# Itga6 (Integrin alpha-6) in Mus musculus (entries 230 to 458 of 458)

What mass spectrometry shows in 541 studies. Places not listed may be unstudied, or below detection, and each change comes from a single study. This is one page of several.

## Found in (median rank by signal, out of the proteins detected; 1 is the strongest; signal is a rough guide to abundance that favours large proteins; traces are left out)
* brain; no. 2800 of 6000 (24 studies, middle half 2300 to 3300)
* MEF cells; no. 2700 of 5100 (1 study)
* kidney medullary cells; no. 2500 of 4200 (1 study)
* pancreatic islets; no. 3200 of 7200 (4 studies, 1600 to 4100)
* dentate gyrus; no. 2600 of 4700 (1 study)
* CD8+ T cells; no. 3300 of 7200 (6 studies, 1400 to 5500)
* liver; no. 3200 of 6500 (18 studies, middle half 2300 to 4300)
* T-cell blasts; no. 2600 of 4100 (1 study)
* spinal cord macrophages; no. 3700 of 8400 (1 study)
* AML12 cells; no. 2600 of 4100 (3 studies, 1600 to 2600)
* cerebellum; no. 3300 of 6700 (4 studies, 2100 to 4200)
* preCFU-E bone marrow progenitors; no. 2700 of 4400 (1 study)
* prefrontal cortex; no. 3300 of 6200 (3 studies, 2100 to 3900)
* bone marrow inflammatory monocytes; no. 3400 of 6700 (1 study)
* splenic red pulp macrophages; no. 3500 of 6400 (1 study)
* blood myeloid cells; no. 3400 of 6000 (1 study)
* cytotoxic T cells; no. 3700 of 6800 (3 studies, 3600 to 4300)
* cancer-associated fibroblasts; no. 3400 of 5500 (1 study)
* bone marrow neutrophils; no. 3000 of 4200 (1 study)
* hepatocytes; no. 4100 of 7700 (2 studies, 3700 to 4500)
* activated splenocytes; no. 3400 of 5000 (1 study)
* pericytes; no. 3400 of 5000 (1 study)
* T cells; no. 4000 of 6800 (2 studies, 3000 to 4900)
* tenocytes; no. 3800 of 6200 (1 study)
* B cells; no. 4200 of 7500 (1 study)
* nucleus accumbens; no. 3600 of 5400 (1 study)
* hypothalamus; no. 4100 of 6700 (4 studies, 2700 to 5000)
* Th2 cells; no. 4200 of 7200 (2 studies, 4000 to 4500)
* BV-2 cells; no. 4400 of 7100 (2 studies, 4000 to 4900)
* IMG microglial cells; no. 5200 of 8300 (1 study)
* retina; no. 5000 of 7700 (1 study)
* MIN6 cells; no. 5400 of 8300 (1 study)

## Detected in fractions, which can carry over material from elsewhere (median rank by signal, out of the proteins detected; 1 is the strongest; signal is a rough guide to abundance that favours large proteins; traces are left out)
* dermal microvascular endothelial cells, extracellular vesicles; no. 33 of 3300 (1 study)
* embryonic stem cells, cell surface; no. 20 of 1000 (1 study)
* pancreatic cancer cells, cell surface; no. 22 of 590 (1 study)
* TKE2 cells, extracellular vesicles; no. 37 of 1200 (1 study)
* M1 myeloid leukemia cells, cell surface; no. 40 of 800 (1 study)
* 4T1 cells, microvesicles; no. 35 of 460 (1 study)
* 4T1 cells, small extracellular vesicles; no. 100 of 3300 (2 studies, 71 to 130)
* E0771 LM2 cells, plasma membrane; no. 120 of 3300 (1 study)
* blood serum, extracellular vesicles (Mus musculus with Leishmania infantum); no. 35 of 280 (1 study)
* induced regulatory T cells, cell surface; no. 120 of 2400 (1 study)
* spleen, integral membranes; no. 120 of 2200 (1 study)
* 4T1 cells, extracellular vesicles; no. 88 of 1100 (1 study)
* T-cell blasts, T-cell immunological synaptosomes; no. 160 of 3300 (1 study)
* HCA1 hepatocellular carcinoma cells, extracellular vesicles; no. 67 of 560 (1 study)
* tail tendon, high salt/SDS extract; no. 97 of 1100 (1 study)
* B16-F1R2 cells, extracellular vesicles; no. 130 of 1500 (1 study)
* intestine, integral membranes; no. 150 of 1900 (1 study)
* 4T1 cells, big extracellular vesicles; no. 87 of 620 (1 study)
* bone marrow-derived macrophages, phagosomes; no. 180 of 2100 (1 study)
* cytotoxic T cells, extracellular vesicles; no. 160 of 1500 (1 study)
* kidney, integral membranes; no. 170 of 1700 (1 study)
* pancreas, soluble fraction; no. 280 of 4000 (1 study)
* blood plasma, extracellular vesicles; no. 120 of 670 (1 study)
* T-cell blasts, exosomes; no. 270 of 3100 (1 study)
* B16-F10 cells, extracellular vesicles; no. 190 of 1400 (2 studies, 110 to 260)
* tail tendon, soluble fraction; no. 260 of 2600 (1 study)
* kidney, extracted fraction; no. 270 of 2300 (1 study)
* embryonic fibroblasts, cell surface; no. 140 of 570 (1 study)
* B16-F1 cells, extracellular vesicles; no. 220 of 1500 (1 study)
* pancreatic ductal adenocarcinoma cells, integrin adhesion complexes; no. 120 of 420 (1 study)
* heart, membranes; no. 440 of 4900 (1 study)
* placenta, extracellular vesicles; no. 230 of 1200 (1 study)
* sciatic nerve, myelin; no. 200 of 1000 (1 study)
* prostate dorsolateral lobe, extracellular matrix; no. 250 of 1200 (1 study)
* small intestinal epithelial cells, membranes; no. 590 of 6400 (1 study)
* lung, integral membranes; no. 340 of 2200 (1 study)
* adipocytes, extracellular vesicles; no. 330 of 1800 (1 study)
* iKras PDAC cells, RNA-bound proteins (OOPS interface); no. 380 of 2200 (1 study)
* heart, mitochondria; no. 400 of 2000 (1 study)
* lung, extracellular vesicles; no. 530 of 2600 (1 study)
* neocortex, polysomes; no. 470 of 2000 (1 study)
* cultured cancer cell lines, extracellular vesicles; no. 400 of 1400 (1 study)
* intestinal organoids, mitochondria; no. 570 of 2700 (1 study)
* urinary bladder, integral membranes; no. 480 of 1800 (1 study)
* neocortex, 80S ribosomes; no. 550 of 2200 (1 study)
* mesothelial cells, membranes; no. 900 of 6000 (1 study)
* SCLC cells, extracellular vesicles; no. 580 of 2300 (1 study)
* brown adipocytes, mitochondria; no. 690 of 3200 (1 study)
* kidney, nuclear extract; no. 1100 of 7200 (1 study)
* frontal cortex, synaptosomes; no. 750 of 3000 (1 study)
* gonadal white adipocytes, culture medium; no. 1100 of 6900 (1 study)
* lung, nuclear extract; no. 1200 of 7400 (1 study)
* gastrocnemius muscle, soluble fraction; no. 960 of 4300 (1 study)
* 9091 pancreatic cancer cells, culture medium; no. 790 of 2700 (1 study)
* bone marrow, cytoplasm; no. 1500 of 8000 (1 study)
* brain endothelial cells, extracellular vesicles; no. 1200 of 4900 (1 study)
* embryonic stem cells, nuclear extract; no. 1100 of 3800 (1 study)
* stem cells, chromatin; no. 1300 of 4600 (1 study)
* small intestinal epithelial cells, cytosol; no. 1300 of 4900 (1 study)
* pluripotent stem cells, chromatin; no. 1500 of 5600 (1 study)
* cerebral cortex, synaptoneurosomes; no. 1900 of 8600 (1 study)
* bone marrow, membranes; no. 1900 of 8500 (1 study)
* brain microvessels, microvascular fragments; no. 2100 of 9100 (1 study)

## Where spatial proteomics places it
* plasma membrane; cortical neurons, primary neurons, kidney, liver, tibialis anterior muscle, E14TG2a cells

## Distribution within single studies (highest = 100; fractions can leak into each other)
* glomerular endothelial cells 100, mesangial cells 1, podocytes 1
* kidney 100, brain 29, liver 19
* intestinal villus 100, intestinal crypt (Paneth cell-enriched) 81, intestinal smooth muscle 32
* lung 100, kidney 32, thymus 4, spleen 1
* cultured microglia 100, microglia 40, BV-2 cells 5
* kidney 100, brain 35, liver 22
* gonadal adipose tissue 100, small intestine 86, subcutaneous white adipose tissue 79, large intestine 75, down to liver 14
* sciatic nerve 100, dorsal root ganglion 28, paw skin 27, dorsal spinal cord 4
* fractions of neural stem cells: nucleus 100, whole 69, cytosol 32
* fractions of 4T1 cells: 2800 g pellet 100, small extracellular vesicles 70, motile vesicles 67, large extracellular vesicles 64, down to blebbisomes 36

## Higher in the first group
* LPS and IL-4 (24 h) vs naive [CD19+ B cells sorted from lymph nodes of adult C57BL/6 mice]: 5.4× (n=3)
* TLR9 ligand added vs none, in wild-type B cells stimulated with anti-IgM and anti-CD40 [splenic CD23+ B cells from mice, purified and stimulated in vitro]: 1.7× (n=4)
* TLR9 ligand added vs none, in Rock1 knockout B cells stimulated with anti-IgM and anti-CD40 [splenic CD23+ B cells from mice, purified and stimulated in vitro]: 1.5× (n=4)
* anti-CD40 (40 h) vs naive [B cells purified from lymph nodes of adult C57BL/6 mice]: 3.4× (n=3)
* anti-CD40 + IL-4 (40 h) vs naive [B cells purified from lymph nodes of adult C57BL/6 mice]: 14× (n=3)
* anti-IgM + anti-CD40 (40 h) vs naive [B cells purified from lymph nodes of adult C57BL/6 mice]: 5.8× (n=3)
* anti-IgM + anti-CD40 + IL-4 (40 h) vs naive [B cells purified from lymph nodes of adult C57BL/6 mice]: 17× (n=3)
* anti-IgM + IL-4 (40 h) vs naive [B cells purified from lymph nodes of adult C57BL/6 mice]: 18× (n=3)
* Ant2 knockout vs wild type [CD8 T cells from spleen of mice]: quantified only in Ant2 knockout (n=5)
* CD3/CD28 stimulation for 48 h vs not stimulated, Foxk1 knockout [CD8+ T cells from wild-type mice]: 1.8× (n=4)
* CRM12 C. rodentium-attached cells (6 dpi) vs uninfected [EpCAM+ colonic epithelial cells sorted from distal colon of C57BL/6 mice]: 1.4× (n=3)
* lysolecithin lesion at 7 dpi vs no injection [corpus callosum of mice]: 2.9× (n=4)
* lysolecithin lesion at 14 dpi vs no injection [corpus callosum of mice]: 3.2× (n=5)
* Clpp knockout vs control, both with non-targeting siRNA [immortalized mouse embryonic fibroblasts]: 1.5× (n=3)
* epiblast-like stem cells (72 h) vs 2iL ground state [mouse E14Tg2a embryonic stem cells]: 1.6× (n=3)
* 2iL to serum/LIF for 1 day vs 2iL [mouse E14Tg2a embryonic stem cells]: 1.7× (n=3)
* 2iL to serum/LIF for 7 days vs 2iL [mouse E14Tg2a embryonic stem cells]: 1.6× (n=3)
* PD0325901 only (CHIR99021 withdrawn) for 3 days vs 2iL [mouse E14Tg2a embryonic stem cells]: 1.6× (n=3)
* Ctu1 knockout vs control, both with 50 nM rapamycin [mouse EPP2 pancreatic cancer cells with doxycycline-induced Cas9]: 1.7× (n=5)
* Elp3 knockout vs control, both with 50 nM rapamycin [mouse EPP2 pancreatic cancer cells with doxycycline-induced Cas9]: 2× (n=5)
* 50 nM rapamycin (40 h) vs DMSO in Ctu1 knockout cells [mouse EPP2 pancreatic cancer cells with doxycycline-induced Cas9]: 1.5× (n=5)
* high-fat diet-induced obesity vs chow-fed control [inguinal white adipose tissue of adult male C57BL/6J mice]: 1.5× (n=5)
* CCl4 vs olive oil control [liver of male C57BL/6 mice]: 1.6× (n=3)
* hepatocyte Tsc1 knockout with RagA GTP vs wild type [livers of adult female mice after 24 h fasting]: 1.4× (n=4)
* hepatocyte-specific Atg7 knockout vs control [cytoplasmic fraction of livers from 3-month-old C57BL/6 mice]: 3.4×
* MARCH1 overexpression vs control vector [cell-surface proteins captured from mouse M1 myeloid leukemia cells]: 1.6× (n=5)
* low arginine vs normal arginine medium, both with GCN2iB [mouse MBEC4 brain microvascular endothelial cells]: 1.8× (n=3)
* GCN2iB vs DMSO, in low arginine medium [mouse MBEC4 brain microvascular endothelial cells]: 1.5× (n=3)
* 4F mini-oocytes (day 21) vs in vivo fully grown oocytes [oocyte-like cells (mini-oocytes) induced in culture from mouse embryonic stem cells vs fully grown oocytes collected from ovaries of mice]: 1.7× (n=3)
* corneal abrasion (18 h) vs basal, in Pax6+/+ mice [tears of adult female mice]: quantified only in Female WT abraded (n=5)
* corneal abrasion (18 h) vs basal, in Pax6+/- mutant mice [tears of adult female mice]: quantified only in Female mutant abraded (n=5)

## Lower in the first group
* trametinib plus nintedanib (3 days) vs untreated [secreted proteins in concentrated culture supernatant of mouse 9091 pancreatic cancer cells]: 1.8× (n=3)
* trametinib plus nintedanib (7 days) vs untreated [secreted proteins in concentrated culture supernatant of mouse 9091 pancreatic cancer cells]: 2.1× (n=3)
* rapamycin vs no rapamycin, both with anti-IgM + anti-CD40 + IL-4 [primary B cells from mouse lymph nodes, activated in culture]: quantified only in IgM+CD40+IL-4 (n=3)
* LPS (10 ng/ml, 24 h) vs untreated [bone marrow-derived macrophages differentiated in vitro with M-CSF from C57BL/6J mice]: 2.1× (n=4)
* CD3/CD28 activation for 24 h vs non-stimulated, empty vector [primary CD4+ T cells from mice transduced with an empty vector]: 1.9× (n=4)
* CD3/CD28 activation for 48 h vs non-stimulated, empty vector [primary CD4+ T cells from mice transduced with an empty vector]: 2.8× (n=4)
* DSS colitis day 10 vs healthy [decellularized extracellular matrix of colon from mice]: 2.6× (n=5)
* DSS colitis day 80 vs healthy [decellularized extracellular matrix of colon from mice]: 5.8× (n=5)
* Usp30 knockout vs wild type, both restimulated with anti-CD3 for 4.5 h [in vitro activated cytotoxic T lymphocytes from mouse, maintained in IL-2]: 1.6× (n=4)
* Usp30 knockout vs wild type, both restimulated with anti-CD3 for 4.5 h plus cycloheximide [in vitro activated cytotoxic T lymphocytes from mouse, maintained in IL-2]: 1.6× (n=4)
* epiblast-like cells (48 h differentiation) vs naive embryonic stem cells, both wild type [epiblast-like cells differentiated for 48 h from mouse J1 embryonic stem cells vs naive mouse J1 embryonic stem cells cultured in 2i/LIF]: 1.7× (n=3)
* 8 weeks high-fat diet vs 8 weeks regular chow [epididymal visceral white adipose tissue of mice]: 7.2× (n=5)
* 4 weeks high-fat diet then 4 weeks chow vs 8 weeks regular chow [epididymal visceral white adipose tissue of mice]: 10× (n=5)
* 72 h vs 0 h [mouse embryonic stem cell-derived gastruloids]: 2× (n=3)
* 96 h vs 0 h [mouse embryonic stem cell-derived gastruloids]: 1.9× (n=3)
* 120 h vs 0 h [mouse embryonic stem cell-derived gastruloids]: 1.5× (n=3)
* medium from Atg7 knockout adipocytes vs medium from wild type adipocytes, both on high-fat diet [medium conditioned for 24 h by gonadal white adipose tissue adipocytes from high-fat-diet-fed mice]: 2.4× (n=4)
* day 4 neutrophils vs day 0 progenitors, control cells [neutrophils differentiated from mouse Hoxb8 cells for 4 days vs mouse Hoxb8 cell-derived progenitors, before differentiation]: 2.3× (n=3)
* interleukin-4 (24 h) vs untreated, in wild type cells [immortalized adult-derived mouse microglial (IMG) cells]: 1.7× (n=3)
* LPS (24 h) vs untreated, in wild type cells [immortalized adult-derived mouse microglial (IMG) cells]: 3.7× (n=3)
* interleukin-4 (24 h) vs untreated, in Kdm5b knockout cells [immortalized adult-derived mouse microglial (IMG) cells]: 1.7× (n=3)
* LPS (24 h) vs untreated, in Kdm5b knockout cells [immortalized adult-derived mouse microglial (IMG) cells]: 3.1× (n=3)
* Pam3CSK4 (100 ng/mL, 6 h) vs untreated [immortalized bone-marrow-derived macrophages from mice]: 2.3× (n=3)
* extracellular Kdo2-lipid A (1 ng/mL, 24 h) vs untreated [immortalized bone-marrow-derived macrophages from mice]: 2.2× (n=3)
* transfected Kdo2-lipid A (1 ng/mL, 24 h) vs untreated [immortalized bone-marrow-derived macrophages from mice]: 2.6× (n=3)
* Pam3CSK4 priming then transfected Kdo2-lipid A vs untreated [immortalized bone-marrow-derived macrophages from mice]: 3.8× (n=3)
* Pam3CSK4 priming then transfected lipid IVa vs untreated [immortalized bone-marrow-derived macrophages from mice]: 3.1× (n=3)
* LPS (24 h) vs untreated [immortalized mouse macrophages (wild type)]: 3.4× (n=3)
* LPS (24 h) vs untreated, in MARCKS knockout cells [immortalized mouse macrophages with CRISPR MARCKS knockout]: 4× (n=3)
* differentiated enterocyte-like state (Wnt inhibition with IWP-2) vs crypt-like state (Wnt stimulation with CHIR99021) [mini-gut organoids grown from mouse Lgr5+ intestinal stem cells in Matrigel]: 2.4× (n=3)
* differentiated (Wnt inhibition, IWP-2) vs crypt-like (Wnt stimulation, CHIR99021) [mini-gut organoids grown in Matrigel from mouse Lgr5+ intestinal stem cells]: 2.4× (n=3)
* Mycobacterium tuberculosis infection (MOI 5, 24 h) vs uninfected [J774.2 mouse macrophage cells]: 1.6× (n=3)
* Coxiella burnetii infection vs uninfected [extracellular vesicles from J774 mouse macrophage cultures]: 2.1×
* Slc33a1 knockout with empty vector vs Slc33a1 cDNA add-back [Slc33a1 knockout KPK mouse lung cancer cells]: 1.7× (n=3)
* Slc6a6 (TauT) knockout vs wild type [Lin-negative leukemia stem cells sorted from spleens of leukemic mice]: 1.9× (n=5)
* NPLC0393 vs no NPLC0393, both with CCl4 [liver of male C57BL/6 mice]: 1.3× (n=3)
* 450 mOsm/l medium vs 350 mOsm/l control, both at 37 °C [quiescent primary lung fibroblasts from mice, grown to confluence in culture]: 1.4× (n=2)
* brigatinib vs DMSO [mouse lung tumor-derived cells expressing Eml4-Alk variant 1]: 3.5× (n=4)
* lorlatinib vs DMSO [mouse lung tumor-derived cells expressing Eml4-Alk variant 1]: 3.8× (n=4)
* lorlatinib vs DMSO [mouse lung tumor-derived cells expressing Eml4-Alk variant 3]: quantified only in V3 DMSO (n=4)
* Neisseria OMVs (50 µg/mL, 24 h) vs PBS [mouse macrophages in culture]: 3× (n=3)
* LPS (100 ng/ml, 24 h) vs untrained [macrophages differentiated in culture from mouse Hoxb8 progenitors with M-CSF]: 1.8× (n=4)
* poly(I:C) (10 µg/ml, 24 h) vs untrained [macrophages differentiated in culture from mouse Hoxb8 progenitors with M-CSF]: 1.9× (n=4)
* IL-4 vs untreated [cultured primary mouse mast cells]: 2.1× (n=4)
* IgE and IL-4 vs untreated [cultured primary mouse mast cells]: 2× (n=4)
* IL-4 and IL-33 vs untreated [cultured primary mouse mast cells]: 1.6× (n=4)
* IgE, IL-4 and IL-33 vs untreated [cultured primary mouse mast cells]: 1.8× (n=4)
* APP NL-G-F knock-in vs wild type, 12 months old [CD11b-positive microglia isolated from cerebrum of mice]: 1.6× (n=3)
* Tmed6 knockdown vs control [mouse MIN6 pancreatic beta-cells]: 1.5× (n=4)
* CpG vs mock [MutuDC dendritic cell line from mouse]: 2× (n=3)
* E15.5 vs E14 [neocortex lysate of CD-1 mice]: 1.6× (n=3)
* P0 vs E17 [neocortex lysate of CD-1 mice]: 3.2× (n=3)
* valinomycin vs vehicle [mouse NIH-3T3 fibroblasts]: 3.6× (n=3)
* cycloheximide vs control [mouse NIH/3T3 fibroblasts]: 3.8× (n=4)
* RANKL vs no RANKL, both with M-CSF and arginine [preosteoclasts derived from mouse bone marrow cells cultured with M-CSF]: 1.7× (n=4)
* 24 h 2D culture of primary hepatocytes vs whole liver [primary hepatocytes isolated from liver of adult male C57BL/6NTac mice and 2D-cultured vs liver of adult male C57BL/6NTac mice]: 2.6× (n=8)
* IL-1β and IL-23 (psoriatic) vs IL-7 alone (homeostatic) [in vitro-expanded IL-17-producing γδ T cells from mouse lymph nodes]: 2× (n=12)

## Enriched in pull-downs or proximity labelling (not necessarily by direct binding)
* lock-HRP conjugate vs unlinked lock and HRP mixture, on pMHC N4 probes [streptavidin pull-downs of biotin-tagged proteins from OT-1 CD8+ T cells on DNA tension probe surfaces presenting pMHC N4]: 4.2× (n=3)
* anti-IgLON5 antibody-induced IgLON5 cluster proximity labeling vs control IgG labeling [primary hippocampal neurons from wild-type neonatal mice cultured to DIV12, biotinylated by antibody-guided proximity labeling]: 8.4× (n=4)
* hydroxylamine-treated vs no-hydroxylamine control, untreated cells [acyl-biotin exchange pull-downs from immortalized mouse bone marrow-derived macrophages]: quantified only in untreated HA+ (n=3)
* hydroxylamine-treated vs no-hydroxylamine control, LPS-stimulated cells [acyl-biotin exchange pull-downs from immortalized mouse bone marrow-derived macrophages]: 4.2× (n=3)

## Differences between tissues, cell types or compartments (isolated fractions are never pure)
* CD11b-high vs CD11b-low precursors, both from control mice [Mus musculus bone marrow monocytes]: quantified only in hOCP control (n=4)
* brain capillary fraction vs whole brain lysate [Mus musculus]: 8.2× higher (n=4)
* isolated brain endothelial cells vs full brain tissue [Mus musculus]: 32× higher (n=4)
* GFP-positive interneurons vs GFP-negative cells, both from sham mice [Mus musculus]: 3.6× lower (n=6)
* GFP-positive interneurons vs GFP-negative cells, both sham [Mus musculus]: 2.5× lower (n=6)
* dorsal spinal cord vs dorsal root ganglia [Mus musculus]: 7.4× lower (n=6)
* cranial vs spinal motor neurons, both untreated at 0 h [Mus musculus]: 2.1× higher (n=2)
* RFP-positive vs reporter-negative cells [FACS-sorted cells from mouse embryonic stem cell-derived gastruloids]: 1.8× lower (n=3)
* crypt region (Paneth cell-enriched) vs smooth muscle [laser-capture microdissected regions of mouse small intestine]: 2.7× higher (n=3)
* kidney vs brain [Mus musculus]: 3.4× higher (n=2)
* kidney vs brain [Mus musculus]: 2.8× higher (n=2)
* kidney vs liver, ZT4 [Mus musculus nuclear extract]: 23× higher (n=3)
* kidney vs liver, ZT7 [Mus musculus nuclear extract]: 21× higher (n=3)
* kidney vs liver, ZT10 [Mus musculus nuclear extract]: 15× higher (n=3)
* liver vs brain [Mus musculus]: 1.5× lower (n=2)
* liver vs brain [Mus musculus]: 1.6× lower (n=2)
* lung vs kidney [Mus musculus]: 2.8× higher (n=3)
* lung vs liver, ZT7 [Mus musculus nuclear extract]: 21× higher (n=3)
* lung vs liver, ZT10 [Mus musculus nuclear extract]: 27× higher (n=3)
* mesangial cells vs endothelial cells [Mus musculus]: 180× lower (n=5)
* nucleus vs cytosol [mouse neural stem cells]: 3× higher (n=4)
* sorted mast cells vs total peritoneal exudate cells [Mus musculus]: 2.4× lower (n=6)
* podocytes vs endothelial cells [Mus musculus]: 370× lower (n=5)
* preCFU-E vs preMegE, both wild type [Mus musculus]: 2.8× lower (n=3)
* TIS vs parental cell lysate [Mus musculus T-cell blasts]: 160× higher (n=3)
* exosomes vs parental cell lysate [Mus musculus T-cell blasts]: 110× higher (n=3)
* TIS vs parental cell lysate [Mus musculus T-cell blasts]: 140× higher (n=3)
* exosomes vs parental cell lysate [Mus musculus T-cell blasts]: 64× higher (n=3)
* tendon vs muscle-tendon junction [soleus muscle of mice, dissected into parts]: 2.2× higher (n=4)
* thymus vs spleen [Mus musculus]: 3.6× higher (n=3)

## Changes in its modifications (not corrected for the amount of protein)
* Y1047 phosphorylation (Q61739): dexamethasone vs untreated, both insulin-stimulated [mouse 3T3-L1 adipocytes differentiated in culture]: 3.5× higher (n=4)